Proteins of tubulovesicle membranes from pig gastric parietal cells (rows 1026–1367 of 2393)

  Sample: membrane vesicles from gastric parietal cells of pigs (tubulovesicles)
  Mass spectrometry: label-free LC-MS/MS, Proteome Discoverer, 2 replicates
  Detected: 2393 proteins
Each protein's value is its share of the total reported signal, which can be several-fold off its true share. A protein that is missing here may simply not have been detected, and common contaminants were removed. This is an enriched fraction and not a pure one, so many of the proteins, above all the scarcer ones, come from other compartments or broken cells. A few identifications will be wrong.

1026. PTGER3 (Prostaglandin E2 receptor EP3 subtype) — 12 ppm
1027. FAM162A (Protein FAM162A) — 12 ppm
1028. COMT (Catechol O-methyltransferase) — 12 ppm
1029. PGD (6-phosphogluconate dehydrogenase, decarboxylating) — 12 ppm
1030. DHRS7B (Dehydrogenase/reductase SDR family member 7B) — 12 ppm
1031. FAM234A (Protein FAM234A) — 12 ppm
1032. TOMM22 (Mitochondrial import receptor subunit TOM22 homolog) — 12 ppm
1033. TTC7A (Tetratricopeptide repeat protein 7A) — 12 ppm
1034. MARS1 (Methionine--tRNA ligase, cytoplasmic) — 12 ppm
1035. APPL2 (DCC-interacting protein 13-beta) — 12 ppm
1036. ENPEP (Aminopeptidase) — 12 ppm
1037. HSPD1 (60 kDa heat shock protein, mitochondrial) — 12 ppm
1038. SURF4 (Surfeit locus protein 4) — 12 ppm
1039. GPA33 (Cell surface A33 antigen) — 12 ppm
1040. CTDSP1 (protein-serine/threonine phosphatase) — 11 ppm
1041. SLA-3 (Leucocyte antigen 3/1 (SLA-3/1)) — 11 ppm
1042. VPS4B (vesicle-fusing ATPase) — 11 ppm
1043. HADH (Hydroxyacyl-coenzyme A dehydrogenase, mitochondrial) — 11 ppm
1044. DCN (Decorin) — 11 ppm
1045. ERP29 (Endoplasmic reticulum resident protein 29) — 11 ppm
1046. SFPQ (Splicing factor proline and glutamine rich) — 11 ppm
1047. PDLIM5 (PDZ and LIM domain 5) — 11 ppm
1048. PGM3 (Phosphoacetylglucosamine mutase) — 11 ppm
1049. HRG (Histidine-rich glycoprotein) — 11 ppm
1050. GPRIN3 (GPRIN family member 3) — 11 ppm
1051. ST14 (matriptase) — 11 ppm
1052. SLC39A14 (Metal cation symporter ZIP14) — 11 ppm
1053. UFM1 (Ubiquitin-fold modifier 1) — 11 ppm
1054. ABCE1 (ATP-binding cassette sub-family E member 1) — 11 ppm
1055. RPL29 (Large ribosomal subunit protein eL29) — 11 ppm
1056. EPS8L2 (Epidermal growth factor receptor kinase substrate 8-like protein 2) — 11 ppm
1057. GOLGA5 (Golgin subfamily A member 5) — 11 ppm
1058. YIPF1 (Protein YIPF) — 11 ppm
1059. CCT2 (T-complex protein 1 subunit beta) — 11 ppm
1060. PRDX3 (Thioredoxin-dependent peroxide reductase, mitochondrial) — 11 ppm
1061. LIMA1 (LIM domain and actin-binding protein 1) — 11 ppm
1062. CLINT1 (Clathrin interactor 1) — 11 ppm
1063. TTC38 (Tetratricopeptide repeat protein 38) — 11 ppm
1064. TKFC (Triokinase/FMN cyclase) — 11 ppm
1065. ARPC5 (Actin-related protein 2/3 complex subunit 5) — 11 ppm
1066. UBE2L3 (E2 ubiquitin-conjugating enzyme) — 11 ppm
1067. CNTFR (Ciliary neurotrophic factor receptor subunit alpha) — 11 ppm
1068. UBE2D3 (Ubiquitin conjugating enzyme E2 D3) — 11 ppm
1069. FCGR3A (Low affinity immunoglobulin gamma Fc region receptor III-A) — 11 ppm
1070. MACROD1 (Mono-ADP ribosylhydrolase 1) — 11 ppm
1071. ABHD14B (Putative protein-lysine deacylase ABHD14B) — 11 ppm
1072. TMED6 (Transmembrane emp24 domain-containing protein 6) — 11 ppm
1073. UQCR10 (Complex III subunit 9) — 11 ppm
1074. PSMB4 (Proteasome subunit beta) — 11 ppm
1075. GALNT4 (Polypeptide N-acetylgalactosaminyltransferase) — 11 ppm
1076. CYBB (NADPH oxidase 2) — 11 ppm
1077. EIF3A (Eukaryotic translation initiation factor 3 subunit A) — 11 ppm
1078. P15983 (SLA class II histocompatibility antigen, DQ haplotype D beta chain) — 11 ppm
1079. PSMD9 (26S proteasome non-ATPase regulatory subunit 9) — 11 ppm
1080. RPLP2 (Large ribosomal subunit protein P2) — 11 ppm
1081. EIF3C (Eukaryotic translation initiation factor 3 subunit C) — 11 ppm
1082. PSME2 (Proteasome activator complex subunit 2) — 11 ppm
1083. PSAP (Prosaposin) — 11 ppm
1084. PSMD2 (26S proteasome non-ATPase regulatory subunit 2) — 11 ppm
1085. RPL19 (Large ribosomal subunit protein eL19) — 11 ppm
1086. ASS1 (Argininosuccinate synthase) — 11 ppm
1087. SH3BGRL3 (SH3 domain-binding glutamic acid-rich-like protein) — 10 ppm
1088. PLSCR3 (Phospholipid scramblase) — 10 ppm
1089. ATL3 (Atlastin GTPase 3) — 10 ppm
1090. CLCN3 (Chloride channel protein) — 10 ppm
1091. C4A (Complement C4A (Rodgers blood group)) — 10 ppm
1092. DHRS11 (Dehydrogenase/reductase SDR family member 11) — 10 ppm
1093. TMX1 (Thioredoxin-related transmembrane protein 1) — 10 ppm
1094. PAFAH1B3 (Platelet-activating factor acetylhydrolase IB subunit alpha1) — 10 ppm
1095. TMSB10 (Thymosin beta-10) — 10 ppm
1096. A0A8W4FEL9 (Ig-like domain-containing protein) — 10 ppm
1097. PSMA4 (Proteasome subunit alpha type) — 10 ppm
1098. KPNB1 (Importin subunit beta-1) — 10 ppm
1099. RPS6 (40S ribosomal protein S6) — 10 ppm
1100. MARVELD2 (MARVEL domain containing 2) — 10 ppm
1101. TMEM33 (Transmembrane protein 33) — 10 ppm
1102. TCIRG1 (V-type proton ATPase subunit a) — 10 ppm
1103. RFTN1 (Raftlin, lipid raft linker 1) — 10 ppm
1104. RAB19 (Ras-related protein Rab-19) — 10 ppm
1105. EIF4A2 (RNA helicase) — 10 ppm
1106. SERPINH1 (Serpin H1) — 10 ppm
1107. KCNJ13 (Inward rectifier potassium channel 13) — 10 ppm
1108. CD2AP (CD2 associated protein) — 10 ppm
1109. MPZL2 (Myelin protein zero like 2) — 10 ppm
1110. ACTR1A (Beta-centractin) — 10 ppm
1111. SMIM22 (Small integral membrane protein 22) — 10 ppm
1112. NDUFA6 (NADH dehydrogenase [ubiquinone] 1 alpha subcomplex subunit 6) — 10 ppm
1113. COPE (Coatomer subunit epsilon) — 10 ppm
1114. A0A8W4FHP1 (CD99 antigen) — 10 ppm
1115. TMA7 (Translation machinery associated 7 homolog) — 10 ppm
1116. STK24 (Serine/threonine-protein kinase 24) — 10 ppm
1117. P2RX4 (P2X purinoceptor) — 10 ppm
1118. RHOC (Ras homolog family member C) — 9.9 ppm
1119. VPS26A (VPS26, retromer complex component A) — 9.9 ppm
1120. YIPF4 (Protein YIPF) — 9.9 ppm
1121. CAPZA2 (F-actin-capping protein subunit alpha) — 9.9 ppm
1122. SLC31A1 (High affinity copper uptake protein 1) — 9.9 ppm
1123. SLC12A4 (K-Cl cotransporter) — 9.9 ppm
1124. PSMA1 (Proteasome subunit alpha type) — 9.8 ppm
1125. RPS17 (Small ribosomal subunit protein eS17) — 9.8 ppm
1126. TMED2 (Transmembrane p24 trafficking protein 2) — 9.8 ppm
1127. DDX1 (ATP-dependent RNA helicase) — 9.8 ppm
1128. ASNS (Asparagine synthetase [glutamine-hydrolyzing]) — 9.8 ppm
1129. RPL36AL (Ribosomal protein L36a like) — 9.8 ppm
1130. CSNK1G1 (non-specific serine/threonine protein kinase) — 9.7 ppm
1131. FAAH (Fatty-acid amide hydrolase 1) — 9.7 ppm
1132. SAR1B (Small COPII coat GTPase SAR1B) — 9.7 ppm
1133. RPS7 (40S ribosomal protein S7) — 9.7 ppm
1134. ATP6V0A2 (V-type proton ATPase subunit a) — 9.6 ppm
1135. TMX2 (Thioredoxin-related transmembrane protein 2) — 9.6 ppm
1136. FA2H (Fatty acid 2-hydroxylase) — 9.6 ppm
1137. MRI1 (Methylthioribose-1-phosphate isomerase) — 9.6 ppm
1138. CD5L (CD5 molecule like) — 9.6 ppm
1139. ECE1 (Endothelin-converting enzyme 1) — 9.6 ppm
1140. POR (NADPH--cytochrome P450 reductase) — 9.6 ppm
1141. A0A8W4FJA1 (Ig-like domain-containing protein) — 9.6 ppm
1142. CYFIP2 (Cytoplasmic FMR1-interacting protein) — 9.5 ppm
1143. ITGB3 (Integrin beta) — 9.5 ppm
1144. TSPAN6 (Tetraspanin) — 9.5 ppm
1145. DNAJC3 (DnaJ homolog subfamily C member 3) — 9.5 ppm
1146. PSMA2 (Proteasome subunit alpha type) — 9.5 ppm
1147. EIF3L (Eukaryotic translation initiation factor 3 subunit L) — 9.5 ppm
1148. PIP4P1 (Phosphatidylinositol-4,5-bisphosphate 4-phosphatase) — 9.4 ppm
1149. MTX1 (Metaxin-1) — 9.4 ppm
1150. LPP (Zyxin) — 9.4 ppm
1151. PSMB6 (Proteasome subunit beta) — 9.4 ppm
1152. SEC62 (Translocation protein SEC62) — 9.4 ppm
1153. LGALS3 (Galectin) — 9.4 ppm
1154. GPRC5B (G protein-coupled receptor class C group 5 member B) — 9.3 ppm
1155. CP (Ceruloplasmin) — 9.3 ppm
1156. PITPNB (Phosphatidylinositol transfer protein beta isoform) — 9.3 ppm
1157. MVP (Major vault protein) — 9.3 ppm
1158. C1GALT1C1 (C1GALT1-specific chaperone 1) — 9.3 ppm
1159. VAMP5 (Vesicle-associated membrane protein 5) — 9.3 ppm
1160. NME1 (Nucleoside diphosphate kinase) — 9.3 ppm
1161. ABCD3 (ATP-binding cassette sub-family D member 3) — 9.2 ppm
1162. SEC13 (Protein SEC13 homolog) — 9.2 ppm
1163. GLRX (Glutaredoxin-1) — 9.1 ppm
1164. PA2G4 (Proliferation-associated protein 2G4) — 9.1 ppm
1165. ZFPL1 (Zinc finger protein-like 1) — 9.1 ppm
1166. RHEB (GTP-binding protein Rheb) — 9.1 ppm
1167. CLTB (Clathrin light chain) — 9.1 ppm
1168. ABI2 (Abl interactor 2) — 9.1 ppm
1169. LOC106504545 (Serpin domain-containing protein) — 9.1 ppm
1170. DNAJA2 (DnaJ homolog subfamily A member 2) — 9 ppm
1171. SPCS3 (Signal peptidase complex subunit 3) — 9 ppm
1172. BPNT2 (Golgi-resident adenosine 3',5'-bisphosphate 3'-phosphatase) — 9 ppm
1173. PLXDC2 (Plexin domain containing 2) — 9 ppm
1174. ERBB2 (Receptor protein-tyrosine kinase) — 9 ppm
1175. GLT8D1 (Glycosyltransferase 8 domain-containing protein 1) — 9 ppm
1176. CLTA (Clathrin light chain) — 8.9 ppm
1177. PSMA3 (Proteasome subunit alpha type) — 8.9 ppm
1178. FBXL20 (F-box and leucine rich repeat protein 20) — 8.9 ppm
1179. SLC35A3 (Solute carrier family 35 member A3) — 8.9 ppm
1180. ACSL3 (long-chain-fatty-acid--CoA ligase) — 8.9 ppm
1181. SLCO2A1 (Solute carrier organic anion transporter family member) — 8.9 ppm
1182. ZDHHC20 (Palmitoyltransferase) — 8.9 ppm
1183. PHPT1 (14 kDa phosphohistidine phosphatase) — 8.9 ppm
1184. NIT2 (Omega-amidase NIT2) — 8.9 ppm
1185. SERINC5 (Serine incorporator 5) — 8.8 ppm
1186. DHX9 (ATP-dependent RNA helicase A) — 8.8 ppm
1187. GALE (UDP-glucose 4-epimerase) — 8.8 ppm
1188. NQO1 (NAD(P)H dehydrogenase [quinone] 1) — 8.8 ppm
1189. GALNT12 (Polypeptide N-acetylgalactosaminyltransferase) — 8.8 ppm
1190. RUVBL2 (RuvB-like helicase) — 8.8 ppm
1191. ARL15 (ADP-ribosylation factor-like protein 15) — 8.8 ppm
1192. PNP (Purine nucleoside phosphorylase) — 8.7 ppm
1193. EPN1 (Epsin 1) — 8.7 ppm
1194. CTDSPL (protein-serine/threonine phosphatase) — 8.7 ppm
1195. SEC24D (SEC24 homolog D, COPII coat complex component) — 8.7 ppm
1196. TRAPPC5 (Trafficking protein particle complex subunit 5) — 8.7 ppm
1197. AP3B1 (AP-3 complex subunit beta) — 8.7 ppm
1198. QDPR (Dihydropteridine reductase) — 8.7 ppm
1199. PTPRK (Receptor-type tyrosine-protein phosphatase kappa) — 8.7 ppm
1200. SNX3 (Sorting nexin-3) — 8.6 ppm
1201. PKP2 (Plakophilin-2) — 8.6 ppm
1202. ME2 (Malic enzyme) — 8.6 ppm
1203. SRP72 (Signal recognition particle subunit SRP72) — 8.6 ppm
1204. AIMP1 (Aminoacyl tRNA synthetase complex interacting multifunctional protein 1) — 8.5 ppm
1205. USP5 (Ubiquitin carboxyl-terminal hydrolase 5) — 8.5 ppm
1206. GNB4 (G protein subunit beta 4) — 8.5 ppm
1207. TBL2 (Transducin beta like 2) — 8.5 ppm
1208. TMEM11 (Transmembrane protein 11) — 8.4 ppm
1209. CD58 (CD58 molecule) — 8.4 ppm
1210. TPM1 (Tropomyosin alpha-4 chain) — 8.4 ppm
1211. SYNCRIP (Synaptotagmin binding cytoplasmic RNA interacting protein) — 8.4 ppm
1212. C8H4orf19 (Chromosome 8 C4orf19 homolog) — 8.4 ppm
1213. ALDOC (Fructose-bisphosphate aldolase) — 8.4 ppm
1214. TMEM63B (Transmembrane protein 63B) — 8.3 ppm
1215. NIPAL3 (NIPA like domain containing 3) — 8.3 ppm
1216. CUX1 (Protein CASP) — 8.3 ppm
1217. F3 (Tissue factor) — 8.3 ppm
1218. PPM1L (Protein phosphatase 1L) — 8.3 ppm
1219. MGAT2 (Alpha-1,6-mannosyl-glycoprotein 2-beta-N-acetylglucosaminyltransferase) — 8.2 ppm
1220. STX11 (Syntaxin-11) — 8.2 ppm
1221. TCN1 (Transcobalamin-1) — 8.2 ppm
1222. ADCY6 (Adenylate cyclase type 6) — 8.2 ppm
1223. NECTIN2 (Nectin cell adhesion molecule 2) — 8.2 ppm
1224. FGA (Fibrinogen alpha chain) — 8.2 ppm
1225. ILK (Scaffold protein ILK) — 8.2 ppm
1226. NPC1 (NPC intracellular cholesterol transporter 1) — 8.2 ppm
1227. VTI1B (Vesicle transport through interaction with t-SNAREs homolog 1B) — 8.1 ppm
1228. HMOX2 (Heme oxygenase 1) — 8.1 ppm
1229. HSDL1 (Inactive hydroxysteroid dehydrogenase-like protein 1) — 8.1 ppm
1230. NDUFB1 (NADH dehydrogenase [ubiquinone] 1 beta subcomplex subunit 1) — 8 ppm
1231. HSPA9 (Stress-70 protein, mitochondrial) — 8 ppm
1232. RPL36 (60S ribosomal protein L36) — 8 ppm
1233. MTHFD1 (C-1-tetrahydrofolate synthase, cytoplasmic) — 8 ppm
1234. HM13 (Histocompatibility minor 13) — 8 ppm
1235. FBLN1 (Fibulin-1) — 8 ppm
1236. HP1BP3 (Heterochromatin protein 1-binding protein 3) — 8 ppm
1237. TJP1 (Zona occludens protein 1) — 8 ppm
1238. RAB17 (Ras-related protein Rab-17) — 7.9 ppm
1239. PLS1 (Plastin 1) — 7.9 ppm
1240. YIPF3 (Protein YIPF3) — 7.9 ppm
1241. ATP5F1D (ATP synthase F(1) complex subunit delta, mitochondrial) — 7.9 ppm
1242. RPS29 (Small ribosomal subunit protein uS14) — 7.8 ppm
1243. COL6A1 (Collagen alpha-1(VI) chain) — 7.8 ppm
1244. MAOB (Amine oxidase [flavin-containing] B) — 7.8 ppm
1245. FHL2 (Four and a half LIM domains 2) — 7.8 ppm
1246. FUNDC2 (FUN14 domain-containing protein 2) — 7.8 ppm
1247. TMEM134 (Transmembrane protein 134) — 7.8 ppm
1248. RPL21 (Large ribosomal subunit protein eL21) — 7.8 ppm
1249. RSU1 (Ras suppressor protein 1) — 7.7 ppm
1250. SYTL5 (Synaptotagmin-like protein 5) — 7.7 ppm
1251. MAN2A1 (Alpha-mannosidase) — 7.7 ppm
1252. CHMP2A (Charged multivesicular body protein 2A) — 7.7 ppm
1253. DPP4 (Dipeptidyl peptidase 4) — 7.7 ppm
1254. SNRPN (Small nuclear ribonucleoprotein-associated protein) — 7.6 ppm
1255. DYNLL1 (Dynein light chain) — 7.6 ppm
1256. TMEM171 (Transmembrane protein 171) — 7.6 ppm
1257. PYGL (Alpha-1,4 glucan phosphorylase) — 7.6 ppm
1258. PDIA6 (Protein disulfide-isomerase A6) — 7.6 ppm
1259. A0A8W4FNF1 (Tankyrase 1-binding protein C-terminal domain-containing protein) — 7.6 ppm
1260. ITM2B (Integral membrane protein 2) — 7.6 ppm
1261. SSR3 (Translocon-associated protein subunit gamma) — 7.6 ppm
1262. SLC2A12 (Solute carrier family 2, facilitated glucose transporter member 12) — 7.6 ppm
1263. SLC25A1 (Tricarboxylate transport protein, mitochondrial) — 7.6 ppm
1264. PDGFRB (Platelet-derived growth factor receptor beta) — 7.5 ppm
1265. VCAM1 (Vascular cell adhesion molecule 1) — 7.5 ppm
1266. HDLBP (Vigilin) — 7.5 ppm
1267. FLRT3 (Leucine-rich repeat transmembrane protein FLRT3) — 7.5 ppm
1268. RAB23 (Ras-related protein Rab-23) — 7.4 ppm
1269. SYTL2 (Synaptotagmin-like protein 2) — 7.4 ppm
1270. RPL31 (Large ribosomal subunit protein eL31) — 7.4 ppm
1271. ETFDH (Electron transfer flavoprotein-ubiquinone oxidoreductase) — 7.4 ppm
1272. GOSR1 (Golgi SNAP receptor complex member 1) — 7.4 ppm
1273. RAB3A (Ras-related protein Rab-3A) — 7.4 ppm
1274. ST3GAL1 (CMP-N-acetylneuraminate-beta-galactosamide-alpha-2,3-sialyltransferase 1) — 7.3 ppm
1275. SLC29A1 (Solute carrier family 29 member 1) — 7.3 ppm
1276. ADSS2 (Adenylosuccinate synthetase isozyme 2) — 7.3 ppm
1277. SPECC1 (Sperm antigen with calponin homology and coiled-coil domains 1) — 7.3 ppm
1278. STX6 (Syntaxin 6) — 7.3 ppm
1279. TECR (Very-long-chain enoyl-CoA reductase) — 7.3 ppm
1280. SUCLG1 (Succinate--CoA ligase) — 7.3 ppm
1281. NAPRT1 (Nicotinate phosphoribosyltransferase) — 7.2 ppm
1282. CRYM (Ketimine reductase mu-crystallin) — 7.2 ppm
1283. SH3GLB2 (Endophilin-B2) — 7.2 ppm
1284. PSMD13 (26S proteasome non-ATPase regulatory subunit 13) — 7.2 ppm
1285. SLMAP (Sarcolemmal membrane-associated protein) — 7.2 ppm
1286. CDIPT (CDP-diacylglycerol--inositol 3-phosphatidyltransferase) — 7.2 ppm
1287. RAB3C (Ras-related protein Rab-3) — 7.2 ppm
1288. PLXNA1 (Plexin-A1) — 7.1 ppm
1289. NCL (Nucleolin) — 7.1 ppm
1290. PLCB4 (1-phosphatidylinositol 4,5-bisphosphate phosphodiesterase) — 7.1 ppm
1291. PEF1 (Peflin) — 7.1 ppm
1292. PROCR (Protein C receptor) — 7.1 ppm
1293. LLGL2 (LLGL scribble cell polarity complex component 2) — 7.1 ppm
1294. PAPSS1 (Bifunctional 3'-phosphoadenosine 5'-phosphosulfate synthase 1) — 7.1 ppm
1295. TNFRSF1A (Tumor necrosis factor receptor superfamily member 1A) — 7.1 ppm
1296. FDPS (Farnesyl pyrophosphate synthase) — 7.1 ppm
1297. TMEM9B (TMEM9 domain family member B) — 7 ppm
1298. TMEM165 (GDT1 family protein) — 7 ppm
1299. PGAM5 (Serine/threonine-protein phosphatase PGAM5, mitochondrial) — 7 ppm
1300. STARD10 (START domain-containing protein 10) — 7 ppm
1301. SKP1 (S-phase kinase-associated protein 1) — 7 ppm
1302. CHCHD2 (Coiled-coil-helix-coiled-coil-helix domain containing 2) — 7 ppm
1303. ARL1 (ADP-ribosylation factor-like protein 1) — 7 ppm
1304. AARS1 (Alanine--tRNA ligase) — 7 ppm
1305. RNH1 (Ribonuclease inhibitor) — 7 ppm
1306. RBMX (RNA binding motif protein X-linked) — 7 ppm
1307. SLC44A3 (Choline transporter-like protein) — 6.9 ppm
1308. MLPH (Melanophilin) — 6.9 ppm
1309. A0A287BKF7 (H3 clustered histone 1) — 6.9 ppm
1310. HOMER1 (Homer protein homolog 1) — 6.9 ppm
1311. ABI1 (Abl interactor 1) — 6.9 ppm
1312. CAV2 (Caveolin-2) — 6.8 ppm
1313. SLC25A10 (Mitochondrial dicarboxylate carrier) — 6.8 ppm
1314. STXBP1 (Syntaxin-binding protein 1) — 6.8 ppm
1315. ATP1A2 (Sodium/potassium-transporting ATPase subunit alpha-2) — 6.8 ppm
1316. REXO2 (Oligoribonuclease, mitochondrial) — 6.8 ppm
1317. ALDH2 (aldehyde dehydrogenase (NAD(+))) — 6.8 ppm
1318. NF2 (Merlin) — 6.7 ppm
1319. PPP2CB (Serine/threonine-protein phosphatase) — 6.7 ppm
1320. EEF1B2 (Elongation factor 1-beta) — 6.7 ppm
1321. B3GALNT1 (UDP-GalNAc:beta-1,3-N-acetylgalactosaminyltransferase 1) — 6.7 ppm
1322. SERPINA1 (Alpha-1-antitrypsin) — 6.7 ppm
1323. NEGR1 (Neuronal growth regulator 1) — 6.7 ppm
1324. MAPK3 (Mitogen-activated protein kinase) — 6.7 ppm
1325. CYP2C49 (unspecific monooxygenase) — 6.7 ppm
1326. KGD4 (Alpha-ketoglutarate dehydrogenase subunit 4) — 6.7 ppm
1327. PICALM (Phosphatidylinositol-binding clathrin assembly protein) — 6.7 ppm
1328. SGCE (Epsilon-sarcoglycan) — 6.7 ppm
1329. GCN1 (Stalled ribosome sensor GCN1) — 6.6 ppm
1330. SLC46A1 (Proton-coupled folate transporter) — 6.6 ppm
1331. RAB33B (small monomeric GTPase) — 6.6 ppm
1332. PAFAH1B1 (Platelet-activating factor acetylhydrolase IB subunit alpha) — 6.6 ppm
1333. CPNE2 (Copine-2) — 6.5 ppm
1334. H1-0 (Histone H1.0) — 6.5 ppm
1335. TMEM245 (Alpha-catulin) — 6.4 ppm
1336. LOC110261008 (17beta-estradiol 17-dehydrogenase) — 6.4 ppm
1337. ADAM17 (ADAM metallopeptidase domain 17) — 6.4 ppm
1338. SEC24A (Protein transport protein Sec24A isoform 1) — 6.4 ppm
1339. ACTBL2 (Actin beta like 2) — 6.4 ppm
1340. TMEM238 (Transmembrane protein 238) — 6.4 ppm
1341. TOMM20 (Mitochondrial import receptor subunit TOM20 homolog) — 6.4 ppm
1342. PGLS (6-phosphogluconolactonase) — 6.4 ppm
1343. NACA (Nascent polypeptide associated complex subunit alpha) — 6.4 ppm
1344. HYOU1 (Hypoxia up-regulated protein 1) — 6.4 ppm
1345. MT-ND1 (NADH-ubiquinone oxidoreductase chain 1) — 6.4 ppm
1346. ESYT2 (Extended synaptotagmin-2) — 6.4 ppm
1347. TGFA (Transforming growth factor alpha) — 6.4 ppm
1348. YIPF6 (Protein YIPF) — 6.4 ppm
1349. GHRL (Appetite-regulating hormone) — 6.3 ppm
1350. TSPAN14 (Tetraspanin 14) — 6.3 ppm
1351. HSD17B11 (Estradiol 17-beta-dehydrogenase 11) — 6.3 ppm
1352. TIMM13 (Mitochondrial import inner membrane translocase subunit) — 6.3 ppm
1353. SERPINC1 (Antithrombin-III) — 6.3 ppm
1354. PIK3C2G (Phosphatidylinositol-4-phosphate 3-kinase catalytic subunit type 2 gamma) — 6.3 ppm
1355. GRB2 (Growth factor receptor-bound protein 2) — 6.3 ppm
1356. CALD1 (Caldesmon 1) — 6.3 ppm
1357. CDC42EP1 (CDC42 effector protein 1) — 6.2 ppm
1358. CIST1 (Colon, intestine and stomach enriched 1) — 6.2 ppm
1359. FAM18B1 (Golgi apparatus membrane protein TVP23 homolog) — 6.2 ppm
1360. FGG (Fibrinogen gamma chain) — 6.2 ppm
1361. EIF3E (Eukaryotic translation initiation factor 3 subunit E) — 6.2 ppm
1362. TXNDC17 (Thioredoxin domain-containing protein 17) — 6.2 ppm
1363. MPDU1 (Mannose-P-dolichol utilization defect 1 protein) — 6.2 ppm
1364. FUT8 (Alpha-(1,6)-fucosyltransferase) — 6.1 ppm
1365. SLC11A2 (Solute carrier family 11 member 2) — 6.1 ppm
1366. NIPSNAP2 (Nipsnap homolog 2) — 6 ppm
1367. GMPPB (Mannose-1-phosphate guanylyltransferase catalytic subunit beta) — 6 ppm